Title: Oryza sativa LOC_Os11g05370 – Ribosomal protein L24, putative [A3C8P4]

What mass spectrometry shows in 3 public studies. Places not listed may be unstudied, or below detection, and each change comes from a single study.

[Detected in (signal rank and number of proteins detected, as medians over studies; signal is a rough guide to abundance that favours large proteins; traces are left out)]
- seed; rank 120 of 6000 (1 study)
- leaf; rank 700 of 7700 (2 studies, 350 to 1000)
- leaf (Oryza sativa with Magnaporthe oryzae); rank 820 of 2300 (1 study)

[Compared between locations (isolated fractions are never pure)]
- Oryza sativa | seed vs leaf | 4.3x higher (n=3)